**Primary human hepatocyte 3D spheroids after two versus one week in culture**

Primary human hepatocytes were aggregated into 3D spheroids and harvested untreated after one or two weeks in culture. During the first days the medium was gradually switched from a serum-containing starter medium to a serum-free Williams E medium with insulin and dexamethasone. The comparison therefore captures how the spheroids change with time in culture.

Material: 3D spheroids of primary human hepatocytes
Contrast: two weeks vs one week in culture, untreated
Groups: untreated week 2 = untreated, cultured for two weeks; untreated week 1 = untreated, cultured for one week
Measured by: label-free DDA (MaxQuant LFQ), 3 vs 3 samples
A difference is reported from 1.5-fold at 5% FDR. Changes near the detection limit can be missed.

Of 3167 proteins compared, 34 were higher and 42 lower in “untreated week 2” than in “untreated week 1”.

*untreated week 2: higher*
symbol,name,fold,consistent replicates
CLTA,Clathrin light chain A,12×,2/2
CAPG,Macrophage-capping protein,5.2×,3/3
KRT7,"Keratin, type II cytoskeletal 7",4.2×,3/3
VIM,Vimentin,3.7×,3/3
SAA4,Serum amyloid A-4 protein,3.3×,3/3
ANXA1,Annexin A1,3.3×,3/3
PRG4,Proteoglycan 4,3.2×,3/3
DYNLL2,"Dynein light chain 2, cytoplasmic",3.1×,3/3
LCP1,Plastin-2,3×,2/2
ANGPTL3,Angiopoietin-related protein 3,2.9×,3/3
VTN,Vitronectin,2.6×,3/3
LDLR,Low-density lipoprotein receptor,2.6×,3/3
APOE,Apolipoprotein E,2.5×,3/3
LBP,Lipopolysaccharide-binding protein,2.5×,3/3
PLIN2,Perilipin-2,2.4×,3/3
APOA1,Apolipoprotein A-I,2.3×,3/3
CLU,Clusterin,2.3×,3/3
MARCKSL1,MARCKS-related protein,2.2×,3/3
PPIC,Peptidyl-prolyl cis-trans isomerase C,2.2×,3/3
LIMS1/LIMS2,LIM and senescent cell antigen-like-containing domain protein 1,2.2×,3/3
WNK1,Serine/threonine-protein kinase WNK1,2.2×,3/3
TSKU,Tsukushi,2.1×,3/3
PLG,Plasminogen,2×,3/3
C8G,Complement component C8 gamma chain,1.9×,3/3
F2,Prothrombin,1.9×,3/3
ANXA13,Annexin A13,1.9×,3/3
MARCKS,Myristoylated alanine-rich C-kinase substrate,1.9×,3/3
DPYSL2,Dihydropyrimidinase-related protein 2,1.9×,3/3
CAPN2,Calpain-2 catalytic subunit,1.9×,3/3
CALM3/CALM2/CALM1,Calmodulin-3,1.8×,3/3
LGALS4,Galectin-4,1.7×,3/3
CALD1,Caldesmon,1.6×,3/3
ANXA2/ANXA2P2,Annexin A2,1.6×,3/3
YWHAZ,14-3-3 protein zeta/delta,1.5×,3/3

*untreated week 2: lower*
gene,name,fold,consistent replicates
ITGAX,Integrin alpha-X,6.2×,2/2
NDUFS4,"NADH dehydrogenase [ubiquinone] iron-sulfur protein 4, mitochondrial",2.7×,3/3
TAT,Tyrosine aminotransferase,2.6×,3/3
BCCIP,BRCA2 and CDKN1A-interacting protein,2.6×,3/3
TMEM256,Transmembrane protein 256,2.5×,3/3
MTARC2,Mitochondrial amidoxime reducing component 2,2.4×,3/3
TTC36,Tetratricopeptide repeat protein 36,2.4×,3/3
HINT1,Adenosine 5'-monophosphoramidase HINT1,2.1×,3/3
CBR3,Carbonyl reductase [NADPH] 3,2.1×,3/3
HADH,"Hydroxyacyl-coenzyme A dehydrogenase, mitochondrial",2.1×,3/3
SULT1E1,Sulfotransferase 1E1,2.1×,3/3
UROC1,Urocanate hydratase,2×,3/3
CGNL1,Cingulin-like protein 1,2×,3/3
GNMT,Glycine N-methyltransferase,1.9×,3/3
SPTBN2,"Spectrin beta chain, non-erythrocytic 2",1.9×,3/3
MRPS35,Small ribosomal subunit protein mS35,1.9×,3/3
AKR1C4,Aldo-keto reductase family 1 member C4,1.9×,3/3
HGD,"Homogentisate 1,2-dioxygenase",1.8×,3/3
BHMT,Betaine--homocysteine S-methyltransferase 1,1.8×,3/3
HSD11B1,11-beta-hydroxysteroid dehydrogenase 1,1.8×,3/3
NDRG1,Protein NDRG1,1.8×,3/3
DHRS1,Dehydrogenase/reductase SDR family member 1,1.8×,3/3
HPD,4-hydroxyphenylpyruvate dioxygenase,1.8×,3/3
ADH4,All-trans-retinol dehydrogenase [NAD(+)] ADH4,1.8×,3/3
FAH,Fumarylacetoacetase,1.8×,3/3
GPD1,"Glycerol-3-phosphate dehydrogenase [NAD(+)], cytoplasmic",1.7×,3/3
GRHPR,Glyoxylate reductase/hydroxypyruvate reductase,1.7×,3/3
DCXR,L-xylulose reductase,1.7×,3/3
PECR,Peroxisomal trans-2-enoyl-CoA reductase,1.7×,3/3
CAT,Catalase,1.7×,3/3
AADAT,"Kynurenine/alpha-aminoadipate aminotransferase, mitochondrial",1.7×,3/3
CTH,Cystathionine gamma-lyase,1.7×,3/3
SDSL,Serine dehydratase-like,1.6×,3/3
GSTA2,Glutathione S-transferase A2,1.6×,3/3
CYP2A6,Cytochrome P450 2A6,1.6×,3/3
ACAA1,"3-ketoacyl-CoA thiolase, peroxisomal",1.6×,3/3
CBR4,3-oxoacyl-[acyl-carrier-protein] reductase,1.6×,3/3
ADH6,Alcohol dehydrogenase 6,1.6×,3/3
SEC14L2,SEC14-like protein 2,1.6×,3/3
REEP6,Receptor expression-enhancing protein 6,1.5×,3/3
ACO1,Cytoplasmic aconitate hydratase,1.5×,3/3
ALDH7A1,Alpha-aminoadipic semialdehyde dehydrogenase,1.5×,3/3

Several enzymes of tyrosine breakdown fall together: TAT, HPD, HGD and FAH. The methyl-group enzymes GNMT and BHMT also decline, which hints at a partial loss of mature hepatocyte functions. Vimentin, keratin 7 and annexin A1 rise; these proteins are typical of ductal or dedifferentiating cells. Secreted hepatic proteins such as apolipoproteins A-I and E, vitronectin, plasminogen and LPS-binding protein are more abundant at two weeks, possibly because they build up within the spheroids.